Protein content of untreated wild-type human HAP1 cells [1-214 of 2791]

HAP1 is a near-haploid human cell line derived from a chronic myeloid leukaemia line and grown as adherent cells. Whole-cell lysates of parental, untreated HAP1 cells were digested and analysed by label-free mass spectrometry. They serve as the baseline for studies of the interferon-regulating protease USP18.

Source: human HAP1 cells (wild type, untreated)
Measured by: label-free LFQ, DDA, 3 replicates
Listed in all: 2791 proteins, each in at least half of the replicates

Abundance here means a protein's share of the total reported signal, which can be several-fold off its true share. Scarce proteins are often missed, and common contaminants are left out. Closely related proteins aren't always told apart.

Symbol	Accession	Protein name	Share (ppm)
H4C1	P62805	Histone H4	25000
ACTB/ACTG1	P60709	Actin, cytoplasmic 1	21000
GAPDH	P04406	Glyceraldehyde-3-phosphate dehydrogenase	20000
EEF2	P13639	Elongation factor 2	17000
ENO1	P06733	Alpha-enolase	15000
HSP90AB1	P08238	Heat shock protein HSP 90-beta	13000
HSP90AA1	P07900	Heat shock protein HSP 90-alpha	12000
HSPD1	P10809	60 kDa heat shock protein, mitochondrial	12000
HSPA8	P11142	Heat shock cognate 71 kDa protein	10000
PGK1	P00558	Phosphoglycerate kinase 1	9200
HNRNPA2B1	P22626	Heterogeneous nuclear ribonucleoproteins A2/B1	8200
FASN	P49327	Fatty acid synthase	7700
EEF1A1/EEF1A1P5	P68104	Elongation factor 1-alpha 1	7600
NCL	P19338	Nucleolin	7300
PPIA	P62937	Peptidyl-prolyl cis-trans isomerase A	7300
TPI1	P60174	Triosephosphate isomerase	6600
ALDOA	P04075	Fructose-bisphosphate aldolase A	6500
H2BC14/H2BC15/H2BC9/…	Q99879	Histone H2B type 1-M	6100
LDHB	P07195	L-lactate dehydrogenase B chain	5600
UBA1	P22314	Ubiquitin-like modifier-activating enzyme 1	5300
GSTP1	P09211	Glutathione S-transferase P	5300
TKT	P29401	Transketolase	5300
LDHA	P00338	L-lactate dehydrogenase A chain	5200
RPS6	P62753	Small ribosomal subunit protein eS6	5000
TUBB	P07437	Tubulin beta chain	4800
HSP90B1	P14625	Endoplasmin	4700
EIF4A1	P60842	Eukaryotic initiation factor 4A-I	4400
CLTC	Q00610	Clathrin heavy chain 1	4200
YWHAE	P62258	14-3-3 protein epsilon	4100
ATP5F1A	P25705	ATP synthase F(1) complex subunit alpha, mitochondrial	4000
CCT4	P50991	T-complex protein 1 subunit delta	3900
ATP5F1B	P06576	ATP synthase F(1) complex subunit beta, mitochondrial	3900
PFN1	P07737	Profilin-1	3800
RPSA	P08865	Small ribosomal subunit protein uS2	3800
RPL4	P36578	Large ribosomal subunit protein uL4	3700
CCT5	P48643	T-complex protein 1 subunit epsilon	3700
CCT2	P78371	T-complex protein 1 subunit beta	3700
XRCC5	P13010	X-ray repair cross-complementing protein 5	3600
CCT7	Q99832	T-complex protein 1 subunit eta	3500
RPL3	P39023	Large ribosomal subunit protein uL3	3500
RACK1	P63244	Small ribosomal subunit protein RACK1	3400
RPS3	P23396	Small ribosomal subunit protein uS3	3400
CCT3	P49368	T-complex protein 1 subunit gamma	3400
ANXA2/ANXA2P2	P07355	Annexin A2	3400
RPS3A	P61247	Small ribosomal subunit protein eS1	3300
TCP1	P17987	T-complex protein 1 subunit alpha	3300
HNRNPM	P52272	Heterogeneous nuclear ribonucleoprotein M	3300
RPS4X	P62701	Small ribosomal subunit protein eS4, X isoform	3300
CCT8	P50990	T-complex protein 1 subunit theta	3200
HSPA5	P11021	Endoplasmic reticulum chaperone BiP	3100
CKB	P12277	Creatine kinase B-type	3100
VCP	P55072	Transitional endoplasmic reticulum ATPase	3100
PRDX1	Q06830	Peroxiredoxin-1	3000
DHX9	Q08211	ATP-dependent RNA helicase A	3000
RPL6	Q02878	Large ribosomal subunit protein eL6	3000
RAN	P62826	GTP-binding nuclear protein Ran	2900
NONO	Q15233	Non-POU domain-containing octamer-binding protein	2900
YWHAZ	P63104	14-3-3 protein zeta/delta	2900
MYH9	P35579	Myosin-9	2700
HNRNPD	Q14103	Heterogeneous nuclear ribonucleoprotein D0	2700
STIP1	P31948	Stress-induced-phosphoprotein 1	2600
PGAM1	P18669	Phosphoglycerate mutase 1	2600
MDH2	P40926	Malate dehydrogenase, mitochondrial	2600
HSPA9	P38646	Stress-70 protein, mitochondrial	2600
EIF5A/EIF5AL1/EIF5A2	P63241	Eukaryotic translation initiation factor 5A-1	2600
PPIB	P23284	Peptidyl-prolyl cis-trans isomerase B	2600
EEF1G	P26641	Elongation factor 1-gamma	2600
RPL7	P18124	Large ribosomal subunit protein uL30	2500
CFL1	P23528	Cofilin-1	2500
CCT6A	P40227	T-complex protein 1 subunit zeta	2500
MATR3	P43243	Matrin-3	2500
RPS7	P62081	Small ribosomal subunit protein eS7	2500
PAICS	P22234	Bifunctional phosphoribosylaminoimidazole carboxylase/phosphoribosylaminoimidazole succinocarboxamide synthetase	2400
ANP32A	P39687	Acidic leucine-rich nuclear phosphoprotein 32 family member A	2300
RPS8	P62241	Small ribosomal subunit protein eS8	2300
RPS2	P15880	Small ribosomal subunit protein uS5	2300
PRKDC	P78527	DNA-dependent protein kinase catalytic subunit	2300
XRCC6	P12956	X-ray repair cross-complementing protein 6	2300
KPNA2	P52292	Importin subunit alpha-1	2300
RPLP0/RPLP0P6	P05388	Large ribosomal subunit protein uL10	2300
PKM	P14618	Pyruvate kinase PKM	2300
YWHAQ	P27348	14-3-3 protein theta	2300
PTBP1	P26599	Polypyrimidine tract-binding protein 1	2300
RPS16	P62249	Small ribosomal subunit protein uS9	2200
GPI	P06744	Glucose-6-phosphate isomerase	2200
RPS9	P46781	Small ribosomal subunit protein uS4	2100
PDIA3	P30101	Protein disulfide-isomerase A3	2100
RPL5	P46777	Large ribosomal subunit protein uL18	2100
GDI2	P50395	Rab GDP dissociation inhibitor beta	2100
PCBP1	Q15365	Poly(rC)-binding protein 1	2000
DYNC1H1	Q14204	Cytoplasmic dynein 1 heavy chain 1	2000
RPL13	P26373	Large ribosomal subunit protein eL13	2000
KPNB1	Q14974	Importin subunit beta-1	2000
EEF1A2	Q05639	Elongation factor 1-alpha 2	2000
RPLP2	P05387	Large ribosomal subunit protein P2	2000
RPL7A	P62424	Large ribosomal subunit protein eL8	2000
GANAB	Q14697	Neutral alpha-glucosidase AB	2000
UCHL1	P09936	Ubiquitin carboxyl-terminal hydrolase isozyme L1	2000
LMNB1	P20700	Lamin-B1	2000
FKBP4	Q02790	Peptidyl-prolyl cis-trans isomerase FKBP4	2000
HSPB1	P04792	Heat shock protein beta-1	1900
HNRNPA3	P51991	Heterogeneous nuclear ribonucleoprotein A3	1900
EIF3A	Q14152	Eukaryotic translation initiation factor 3 subunit A	1900
TRIM28	Q13263	Transcription intermediary factor 1-beta	1900
ACLY	P53396	ATP-citrate synthase	1800
PRDX2	P32119	Peroxiredoxin-2	1800
DDX5	P17844	Probable ATP-dependent RNA helicase DDX5	1800
PRDX6	P30041	Peroxiredoxin-6	1800
TUBB8	Q3ZCM7	Tubulin beta-8 chain	1800
PARP1	P09874	Poly [ADP-ribose] polymerase 1	1800
RPS17	P08708	Small ribosomal subunit protein eS17	1800
HMGB1/HMGB1P1	P09429	High mobility group protein B1	1800
RPL27	P61353	Large ribosomal subunit protein eL27	1800
RPS12	P25398	Small ribosomal subunit protein eS12	1800
RPS5	P46782	Small ribosomal subunit protein uS7	1800
RPL21	P46778	Large ribosomal subunit protein eL21	1800
MSN	P26038	Moesin	1700
RPL18	Q07020	Large ribosomal subunit protein eL18	1700
RPL10	P27635	Large ribosomal subunit protein uL16	1700
PARK7	Q99497	Parkinson disease protein 7	1700
SET	Q01105	Protein SET	1700
RPS19	P39019	Small ribosomal subunit protein eS19	1700
HSPA1B/HSPA1A	P0DMV9	Heat shock 70 kDa protein 1B	1700
RPS13	P62277	Small ribosomal subunit protein uS15	1700
PHGDH	O43175	D-3-phosphoglycerate dehydrogenase	1700
FSCN1	Q16658	Fascin	1600
SND1	Q7KZF4	Staphylococcal nuclease domain-containing protein 1	1600
NME2	P22392	Nucleoside diphosphate kinase B	1600
MTHFD1	P11586	C-1-tetrahydrofolate synthase, cytoplasmic	1600
AHCY	P23526	Adenosylhomocysteinase	1600
VIM	P08670	Vimentin	1600
SNRNP200	O75643	U5 small nuclear ribonucleoprotein 200 kDa helicase	1600
DPYSL2	Q16555	Dihydropyrimidinase-related protein 2	1600
RPL15	P61313	Large ribosomal subunit protein eL15	1600
RPL8	P62917	Large ribosomal subunit protein uL2	1600
HSPA4	P34932	Heat shock 70 kDa protein 4	1600
ILF3	Q12906	Interleukin enhancer-binding factor 3	1600
PA2G4	Q9UQ80	Proliferation-associated protein 2G4	1600
PCNA	P12004	Proliferating cell nuclear antigen	1600
RPS11	P62280	Small ribosomal subunit protein uS17	1500
EPRS1	P07814	Bifunctional glutamate/proline--tRNA ligase	1500
RPL10A	P62906	Large ribosomal subunit protein uL1	1500
ATIC	P31939	Bifunctional purine biosynthesis protein ATIC	1500
CALR	P27797	Calreticulin	1500
PEBP1	P30086	Phosphatidylethanolamine-binding protein 1	1500
RPL9	P32969	Large ribosomal subunit protein uL6	1500
RPL12	P30050	Large ribosomal subunit protein uL11	1500
RPS15	P62841	Small ribosomal subunit protein uS19	1500
HSPH1	Q92598	Heat shock protein 105 kDa	1400
RPL27A	P46776	Large ribosomal subunit protein uL15	1400
STMN1	P16949	Stathmin	1400
FABP5	Q01469	Fatty acid-binding protein 5	1400
PPA1	Q15181	Inorganic pyrophosphatase	1400
SFPQ	P23246	Splicing factor, proline- and glutamine-rich	1400
HNRNPL	P14866	Heterogeneous nuclear ribonucleoprotein L	1400
RPLP1	P05386	Large ribosomal subunit protein P1	1400
XPO1	O14980	Exportin-1	1400
NASP	P49321	Nuclear autoantigenic sperm protein	1400
HNRNPF	P52597	Heterogeneous nuclear ribonucleoprotein F	1400
RPL18A	Q02543	Large ribosomal subunit protein eL20	1400
PTGES3	Q15185	Prostaglandin E synthase 3	1400
GART	P22102	Trifunctional purine biosynthetic protein adenosine-3	1300
P4HB	P07237	Protein disulfide-isomerase	1300
HMGB2	P26583	High mobility group protein B2	1300
TUFM	P49411	Elongation factor Tu, mitochondrial	1300
TAGLN2	P37802	Transgelin-2	1300
KHSRP	Q92945	Far upstream element-binding protein 2	1300
CSE1L	P55060	Exportin-2	1300
IMPDH2	P12268	Inosine-5'-monophosphate dehydrogenase 2	1300
PGD	P52209	6-phosphogluconate dehydrogenase, decarboxylating	1300
RPL30	P62888	Large ribosomal subunit protein eL30	1300
SRSF3	P84103	Serine/arginine-rich splicing factor 3	1300
RPL23	P62829	Large ribosomal subunit protein uL14	1300
CAND1	Q86VP6	Cullin-associated NEDD8-dissociated protein 1	1300
RPS14	P62263	Small ribosomal subunit protein uS11	1300
LRPPRC	P42704	Leucine-rich PPR motif-containing protein, mitochondrial	1300
RPS18	P62269	Small ribosomal subunit protein uS13	1300
YWHAG	P61981	14-3-3 protein gamma	1300
PRPF8	Q6P2Q9	Pre-mRNA-processing-splicing factor 8	1300
TLN1	Q9Y490	Talin-1	1300
PHF6	Q8IWS0	PHD finger protein 6	1200
ILF2	Q12905	Interleukin enhancer-binding factor 2	1200
DNAJA1	P31689	DnaJ homolog subfamily A member 1	1200
CS	O75390	Citrate synthase, mitochondrial	1200
PHB1	P35232	Prohibitin 1	1200
SNRPD1	P62314	Small nuclear ribonucleoprotein Sm D1	1200
H3C1/H3-4	P68431	Histone H3.1	1200
RPL19	P84098	Large ribosomal subunit protein eL19	1200
PRMT1	Q99873	Protein arginine N-methyltransferase 1	1200
RPS25	P62851	Small ribosomal subunit protein eS25	1200
EFTUD2	Q15029	116 kDa U5 small nuclear ribonucleoprotein component	1200
NACA	Q13765	Nascent polypeptide-associated complex subunit alpha	1200
CAD	P27708	Multifunctional protein CAD	1200
RPL13A	P40429	Large ribosomal subunit protein uL13	1200
RPL32	P62910	Large ribosomal subunit protein eL32	1200
PHB2	Q99623	Prohibitin-2	1100
RPL26/RPL26L1	P61254	Large ribosomal subunit protein uL24	1100
TOP2A	P11388	DNA topoisomerase 2-alpha	1100
MDH1	P40925	Malate dehydrogenase, cytoplasmic	1100
RPS23	P62266	Small ribosomal subunit protein uS12	1100
PSMA4	P25789	Proteasome subunit alpha type-4	1100
SUPT16H	Q9Y5B9	FACT complex subunit SPT16	1100
ACTC1/ACTA1/ACTG2/…	P68032	Actin, alpha cardiac muscle 1	1100
PFAS	O15067	Phosphoribosylformylglycinamidine synthase	1100
CACYBP	Q9HB71	Calcyclin-binding protein	1100
G3BP1	Q13283	Ras GTPase-activating protein-binding protein 1	1100
DHX15	O43143	ATP-dependent RNA helicase DHX15	1100
HNRNPDL	O14979	Heterogeneous nuclear ribonucleoprotein D-like	1100
RCC2	Q9P258	Protein RCC2	1100
RUVBL1	Q9Y265	RuvB-like 1	1100
H3C15	Q71DI3	Histone H3.2	1100
RPL23A	P62750	Large ribosomal subunit protein uL23	1100
RRM1	P23921	Ribonucleoside-diphosphate reductase large subunit	1100
MCM2	P49736	DNA replication licensing factor MCM2	1100

The most abundant proteins are typical of a fast-growing cultured cell: histones, cytoplasmic actin, glycolytic enzymes such as GAPDH, enolase and PGK1, translation elongation factors, and chaperones including HSP90, HSP70 and the TRiC/CCT complex. Fatty acid synthase also ranks high, consistent with active lipid synthesis in proliferating cells.